Protein content of albumin- and IgG-depleted blood plasma from healthy human adults

Blood plasma from healthy adults was heat-treated, depleted of albumin and IgG with an affinity resin, digested with trypsin and measured by data-independent (SWATH) mass spectrometry. Proteins were identified against a spectral library of serum proteins. These donors serve as uninfected controls in a study of hepatitis C patients treated with direct-acting antivirals.

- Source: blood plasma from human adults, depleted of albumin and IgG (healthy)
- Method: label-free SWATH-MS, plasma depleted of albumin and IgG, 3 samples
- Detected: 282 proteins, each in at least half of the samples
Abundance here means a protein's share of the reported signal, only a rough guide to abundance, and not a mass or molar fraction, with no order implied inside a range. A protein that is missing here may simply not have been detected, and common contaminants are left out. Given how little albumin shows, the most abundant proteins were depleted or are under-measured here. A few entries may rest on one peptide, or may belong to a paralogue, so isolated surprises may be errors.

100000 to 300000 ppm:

| gene | name |
| --- | --- |
| HP | Haptoglobin |
| TF | Serotransferrin |

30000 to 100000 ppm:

| gene | protein name |
| --- | --- |
| A1BG | Alpha-1B-glycoprotein |
| F2 | Prothrombin |
| GC | Vitamin D-binding protein |

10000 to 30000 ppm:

| symbol | protein |
| --- | --- |
| A2M | Alpha-2-macroglobulin |
| AHSG | Alpha-2-HS-glycoprotein |
| APOA1 | Apolipoprotein A-I |
| APOH | Beta-2-glycoprotein 1 |
| CFH | Complement factor H |
| FGG | Fibrinogen gamma chain |
| HBA1 | Hemoglobin subunit alpha |
| HBB | Hemoglobin subunit beta |
| KNG1 | Kininogen-1 |
| ORM1 | Alpha-1-acid glycoprotein 1 |
| RBP4 | Retinol-binding protein 4 |
| SERPINA1 | Alpha-1-antitrypsin |
| TTR | Transthyretin |

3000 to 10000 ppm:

| gene name | description |
| --- | --- |
| AFM | Afamin |
| ALB | Albumin |
| AMBP | Protein AMBP |
| APCS | Serum amyloid P-component |
| APOA2 | Apolipoprotein A-II |
| APOA4 | Apolipoprotein A-IV |
| APOM | Apolipoprotein M |
| C3 | Complement C3 |
| CFB | Complement factor B |
| CLU | Clusterin |
| FGA | Fibrinogen alpha chain |
| FGB | Fibrinogen beta chain |
| HPX | Hemopexin |
| HRG | Histidine-rich glycoprotein |
| ITIH1 | Inter-alpha-trypsin inhibitor heavy chain H1 |
| ITIH2 | Inter-alpha-trypsin inhibitor heavy chain H2 |
| LRG1 | Leucine-rich alpha-2-glycoprotein |
| LUM | Lumican |
| PLG | Plasminogen |
| SAA1 | Serum amyloid A-1 protein |
| SERPINC1 | Antithrombin-III |
| VTN | Vitronectin |

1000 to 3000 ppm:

| gene | name |
| --- | --- |
| ACTG1 | Actin, cytoplasmic 2 |
| AGT | Angiotensinogen |
| APOB | Apolipoprotein B-100 |
| APOC1 | Apolipoprotein C-I |
| APOC2 | Apolipoprotein C-II |
| APOC3 | Apolipoprotein C-III |
| APOD | Apolipoprotein D |
| APOE | Apolipoprotein E |
| ATRN | Attractin |
| AZGP1 | Zinc-alpha-2-glycoprotein |
| BCHE | Cholinesterase |
| C1QB | Complement C1q subcomponent subunit B |
| C1QC | Complement C1q subcomponent subunit C |
| C1R | Complement C1r subcomponent |
| C1S | Complement C1s subcomponent |
| C2 | Complement C2 |
| C4BPA | C4b-binding protein alpha chain |
| C6 | Complement component C6 |
| C8A | Complement component C8 alpha chain |
| C8B | Complement component C8 beta chain |
| C9 | Complement component C9 |
| CD5L | CD5 antigen-like |
| CDH5 | Cadherin-5 |
| CFHR4 | Complement factor H-related protein 4 |
| CFI | Complement factor I |
| CFP | Properdin |
| CLEC3B | Tetranectin |
| COMP | Cartilage oligomeric matrix protein |
| CP | Ceruloplasmin |
| ECM1 | Extracellular matrix protein 1 |
| F11 | Coagulation factor XI |
| F12 | Coagulation factor XII |
| F13A1 | Coagulation factor XIII A chain |
| FBLN1 | Fibulin-1 |
| FETUB | Fetuin-B |
| FN1 | Fibronectin |
| GSN | Gelsolin |
| HGFAC | Hepatocyte growth factor activator serine protease |
| IGHG1 | Immunoglobulin heavy constant gamma 1 |
| IGHM | Immunoglobulin heavy constant mu |
| IGLV1-51 | Immunoglobulin lambda variable 1-51 |
| ITIH4 | Inter-alpha-trypsin inhibitor heavy chain H4 |
| MAP3K9 | Mitogen-activated protein kinase kinase kinase 9 |
| MASP1 | Mannan-binding lectin serine protease 1 |
| OAF | Out at first protein homolog |
| ORM2 | Alpha-1-acid glycoprotein 2 |
| PGLYRP2 | N-acetylmuramoyl-L-alanine amidase |
| PPBP | Platelet basic protein |
| PROS1 | Vitamin K-dependent protein S |
| PZP | Pregnancy zone protein |
| QSOX1 | Sulfhydryl oxidase 1 |
| SELENOP | Selenoprotein P |
| SERPINA3 | Alpha-1-antichymotrypsin |
| SERPINA7 | Thyroxine-binding globulin |
| SERPIND1 | Heparin cofactor 2 |
| SERPINF1 | Pigment epithelium-derived factor |
| SERPING1 | Plasma protease C1 inhibitor |
| VCAM1 | Vascular cell adhesion protein 1 |

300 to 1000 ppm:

| gene name | protein name |
| --- | --- |
| ABI3BP | Target of Nesh-SH3 |
| ADAMTS13 | A disintegrin and metalloproteinase with thrombospondin motifs 13 |
| ANPEP | Aminopeptidase N |
| APOC4 | Apolipoprotein C-IV |
| APOL1 | Apolipoprotein L1 |
| BTD | Biotinidase |
| C17orf50 | Uncharacterized protein C17orf50 |
| C1QA | Complement C1q subcomponent subunit A |
| C1RL | Complement C1r subcomponent-like protein |
| C4A | Complement C4-A |
| C4B | Complement C4-B |
| C5 | Complement C5 |
| C7 | Complement component C7 |
| C8G | Complement component C8 gamma chain |
| CD14 | Monocyte differentiation antigen CD14 |
| CD44 | CD44 antigen |
| CETP | Cholesteryl ester transfer protein |
| CFHR1 | Complement factor H-related protein 1 |
| CFHR2 | Complement factor H-related protein 2 |
| CFHR5 | Complement factor H-related protein 5 |
| CFL1 | Cofilin-1 |
| COLEC11 | Collectin-11 |
| CPB2 | Carboxypeptidase B2 |
| CPN2 | Carboxypeptidase N subunit 2 |
| CRISP3 | Cysteine-rich secretory protein 3 |
| CRP | C-reactive protein |
| DBH | Dopamine beta-hydroxylase |
| DPP4 | Dipeptidyl peptidase 4 |
| EFEMP1 | EGF-containing fibulin-like extracellular matrix protein 1 |
| F10 | Coagulation factor X |
| F13B | Coagulation factor XIII B chain |
| F5 | Coagulation factor V |
| F9 | Coagulation factor IX |
| FCGBP | IgGFc-binding protein |
| FCN3 | Ficolin-3 |
| FUS | RNA-binding protein FUS |
| GGH | Gamma-glutamyl hydrolase |
| GPLD1 | Phosphatidylinositol-glycan-specific phospholipase D |
| GPX3 | Glutathione peroxidase 3 |
| HABP2 | Factor VII-activating protease |
| HPD | 4-hydroxyphenylpyruvate dioxygenase |
| HPR | Haptoglobin-related protein |
| HSPA5 | Endoplasmic reticulum chaperone BiP |
| HSPG2 | Basement membrane-specific heparan sulfate proteoglycan core protein |
| IGF1 | Insulin-like growth factor 1 |
| IGFALS | Insulin-like growth factor-binding protein complex acid labile subunit |
| IGFBP2 | Insulin-like growth factor-binding protein 2 |
| IGFBP3 | Insulin-like growth factor-binding protein 3 |
| IGHA1 | Immunoglobulin heavy constant alpha 1 |
| IGHA2 | Immunoglobulin heavy constant alpha 2 |
| IGHD | Immunoglobulin heavy constant delta |
| IGHG2 | Immunoglobulin heavy constant gamma 2 |
| IGHG3 | Immunoglobulin heavy constant gamma 3 |
| IGHV1-2 | Immunoglobulin heavy variable 1-2 |
| IGHV1-46 | Immunoglobulin heavy variable 1-46 |
| IGHV3-30 | Immunoglobulin heavy variable 3-30 |
| IGHV3-33 | Immunoglobulin heavy variable 3-33 |
| IGHV3-53 | Immunoglobulin heavy variable 3-53 |
| IGHV3-7 | Immunoglobulin heavy variable 3-7 |
| IGHV4-34 | Immunoglobulin heavy variable 4-34 |
| IGHV4-39 | Immunoglobulin heavy variable 4-39 |
| IGKC | Immunoglobulin kappa constant |
| IGKV1-16 | Immunoglobulin kappa variable 1-16 |
| IGKV1-39 | Immunoglobulin kappa variable 1-39 |
| IGKV2D-28 | Immunoglobulin kappa variable 2D-28 |
| IGKV3-11 | Immunoglobulin kappa variable 3-11 |
| IGKV3-15 | Immunoglobulin kappa variable 3-15 |
| IGKV4-1 | Immunoglobulin kappa variable 4-1 |
| IGLV1-40 | Immunoglobulin lambda variable 1-40 |
| IGLV1-47 | Immunoglobulin lambda variable 1-47 |
| IGLV3-19 | Immunoglobulin lambda variable 3-19 |
| IGLV3-21 | Immunoglobulin lambda variable 3-21 |
| IL6ST | Interleukin-6 receptor subunit beta |
| ITIH3 | Inter-alpha-trypsin inhibitor heavy chain H3 |
| JCHAIN | Immunoglobulin J chain |
| KLKB1 | Plasma kallikrein |
| LCAT | Phosphatidylcholine-sterol acyltransferase |
| LCP1 | Plastin-2 |
| LGALS3BP | Galectin-3-binding protein |
| LPA | Apolipoprotein(a) |
| MASP2 | Mannan-binding lectin serine protease 2 |
| MBL2 | Mannose-binding protein C |
| MCTP1 | Multiple C2 and transmembrane domain-containing protein 1 |
| MST1 | Hepatocyte growth factor-like protein |
| MYOC | Myocilin |
| OLFM1 | Noelin |
| PI16 | Peptidase inhibitor 16 |
| PIGR | Polymeric immunoglobulin receptor |
| PON1 | Serum paraoxonase/arylesterase 1 |
| PON3 | Serum paraoxonase/lactonase 3 |
| PRG4 | Proteoglycan 4 |
| SAA4 | Serum amyloid A-4 protein |
| SELL | L-selectin |
| SERPINA10 | Protein Z-dependent protease inhibitor |
| SERPINA4 | Kallistatin |
| SERPINA6 | Corticosteroid-binding globulin |
| SERPINF2 | Alpha-2-antiplasmin |
| SHBG | Sex hormone-binding globulin |
| SPP2 | Secreted phosphoprotein 24 |
| TFRC | Transferrin receptor protein 1 |
| TGFBI | Transforming growth factor-beta-induced protein ig-h3 |
| THBS1 | Thrombospondin-1 |
| TNXB | Tenascin-X |
| VASN | Vasorin |
| VNN1 | Pantetheinase |
| VWF | von Willebrand factor |

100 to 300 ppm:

| symbol | protein name |
| --- | --- |
| ACE | Angiotensin-converting enzyme |
| ADGRF5 | Adhesion G protein-coupled receptor F5 |
| ALDOB | Fructose-bisphosphate aldolase B |
| APRT | Adenine phosphoribosyltransferase |
| CFD | Complement factor D |
| CNDP1 | Beta-Ala-His dipeptidase |
| COL6A3 | Collagen alpha-3(VI) chain |
| CPN1 | Carboxypeptidase N catalytic chain |
| CRTAC1 | Cartilage acidic protein 1 |
| CSF1R | Macrophage colony-stimulating factor 1 receptor |
| CST3 | Cystatin-C |
| ENO1 | Alpha-enolase |
| ENPP2 | Autotaxin |
| F7 | Coagulation factor VII |
| FCN2 | Ficolin-2 |
| GP1BA | Platelet glycoprotein Ib alpha chain |
| HLA-A | HLA class I histocompatibility antigen, A alpha chain |
| HNRNPA1L2 | Heterogeneous nuclear ribonucleoprotein A1-like 2 |
| ICOSLG | ICOS ligand |
| IGFBP6 | Insulin-like growth factor-binding protein 6 |
| IGHG4 | Immunoglobulin heavy constant gamma 4 |
| IGHV3-13 | Immunoglobulin heavy variable 3-13 |
| IGHV3-23 | Immunoglobulin heavy variable 3-23 |
| IGKV1-5 | Immunoglobulin kappa variable 1-5 |
| IGKV1D-16 | Immunoglobulin kappa variable 1D-16 |
| IGKV1D-33 | Immunoglobulin kappa variable 1D-33 |
| IGKV3-20 | Immunoglobulin kappa variable 3-20 |
| IGLL1 | Immunoglobulin lambda-like polypeptide 1 |
| IGLL5 | Immunoglobulin lambda-like polypeptide 5 |
| IGLV2-11 | Immunoglobulin lambda variable 2-11 |
| IGLV3-25 | Immunoglobulin lambda variable 3-25 |
| IGLV6-57 | Immunoglobulin lambda variable 6-57 |
| IGLV7-43 | Immunoglobulin lambda variable 7-43 |
| ISLR | Immunoglobulin superfamily containing leucine-rich repeat protein |
| KRT18 | Keratin, type I cytoskeletal 18 |
| LBP | Lipopolysaccharide-binding protein |
| LTF | Lactotransferrin |
| LYVE1 | Lymphatic vessel endothelial hyaluronic acid receptor 1 |
| LYZ | Lysozyme C |
| MAN1A1 | Mannosyl-oligosaccharide 1,2-alpha-mannosidase IA |
| MINPP1 | Multiple inositol polyphosphate phosphatase 1 |
| NFS1 | Cysteine desulfurase |
| NOS1 | Nitric oxide synthase 1 |
| NRP1 | Neuropilin-1 |
| PCYOX1 | Prenylcysteine oxidase 1 |
| PDIA3 | Protein disulfide-isomerase A3 |
| PF4 | Platelet factor 4 |
| PKM | Pyruvate kinase PKM |
| PLA2G7 | Platelet-activating factor acetylhydrolase |
| PLTP | Phospholipid transfer protein |
| PROC | Vitamin K-dependent protein C |
| PROZ | Vitamin K-dependent protein Z |
| PTGDS | Prostaglandin-H2 D-isomerase |
| PTPRG | Receptor-type tyrosine-protein phosphatase gamma |
| PVR | Poliovirus receptor |
| RAN | GTP-binding nuclear protein Ran |
| TBC1D30 | TBC1 domain family member 30 |
| THBS4 | Thrombospondin-4 |
| TUBA1A | Tubulin alpha-1A chain |
| TUBB4B | Tubulin beta-4B chain |

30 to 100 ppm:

| symbol | protein |
| --- | --- |
| ADIPOQ | Adiponectin |
| APMAP | Adipocyte plasma membrane-associated protein |
| B2M | Beta-2-microglobulin |
| C4BPB | C4b-binding protein beta chain |
| CD109 | CD109 antigen |
| CDH13 | Cadherin-13 |
| DHX9 | ATP-dependent RNA helicase A |
| GLIPR2 | Golgi-associated plant pathogenesis-related protein 1 |
| HSPA9 | Stress-70 protein, mitochondrial |
| IGHV2-70 | Immunoglobulin heavy variable 2-70 |
| IGKV1-33 | Immunoglobulin kappa variable 1-33 |
| IGLC3 | Ig lambda-3 chain C regions |
| ITGB6 | Integrin beta-6 |
| ITLN1 | Intelectin-1 |
| LRP1 | Prolow-density lipoprotein receptor-related protein 1 |
| PLXDC2 | Plexin domain-containing protein 2 |
| RPL3 | Large ribosomal subunit protein uL3 |
| SLC3A2 | Amino acid transporter heavy chain SLC3A2 |

Haptoglobin, transferrin, alpha-1B-glycoprotein and vitamin D-binding protein lead the list, followed by the usual liver-secreted carrier, coagulation and complement proteins. Albumin and IgG fall well down the ranking because the resin removes them. Hemoglobin alpha and beta chains rank high, which usually points to some red-cell lysis during blood handling.